Small molecules in serum of children with biopsy-proven fatty liver disease (HILIC positive mode)

Serum was collected close in time to liver biopsy from children and adolescents with biopsy-confirmed non-alcoholic (metabolic dysfunction-associated) fatty liver disease enrolled in a multicentre pediatric research network. Proteins were precipitated with acetonitrile and the extract analysed by untargeted high-resolution mass spectrometry after hydrophilic interaction chromatography in positive ion mode, a setup suited to polar compounds such as amino acids and carnitines. There is no healthy comparison group, so the list describes what this patient serum contains rather than what is altered by disease.

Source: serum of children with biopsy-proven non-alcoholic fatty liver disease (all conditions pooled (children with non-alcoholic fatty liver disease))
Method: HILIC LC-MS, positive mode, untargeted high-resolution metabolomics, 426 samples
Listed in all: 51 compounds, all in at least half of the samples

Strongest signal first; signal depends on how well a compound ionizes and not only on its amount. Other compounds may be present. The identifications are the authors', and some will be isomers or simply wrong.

Carnitine
Phenylalanine
Glutamine
Histidine
Tryptophan
1-Methylhistidine
Hypoxanthine
Cystine
Serine
Glutamic acid
Citrulline
Methionine
Phenylpyruvic acid
Indole
Bilirubin
Benzoic acid
Indoleacetaldehyde
Taurine
Kynurenine
CAR 12:0
Caffeine
1-Methyladenosine
Nicotinamide
Serotonin
Linoleic acid
Histamine
Trigonelline
Oleic acid
Uric acid
Urocanic acid
3-Methylhistamine
Hypotaurine
Inosine
Methyl indole-3-acetate
N-Acetylputrescine
Cytidine 2',3'-cyclic phosphate
N-Acetyllysine
Phenylacetic acid
Cortisol
Homocysteine
3-Hydroxyanthranilic acid
Palmitoleic acid
3-Methoxytyramine
Phenylethylamine
Cysteinesulfinic acid
Cystathionine
Guanosine
Biliverdin
Nicotine
12-Hydroxydodecanoic acid
Sphinganine

Free carnitine and essential and conditionally essential amino acids such as phenylalanine, glutamine, histidine and tryptophan lead the list, as expected for a polar extract of serum. Tryptophan breakdown products including kynurenine, 3-hydroxyanthranilic acid and indole derivatives are detected, a pathway of interest in fatty liver disease. Diet- and exposure-derived compounds such as caffeine, trigonelline and nicotine also appear, and untargeted annotations based on mass can confuse isomers.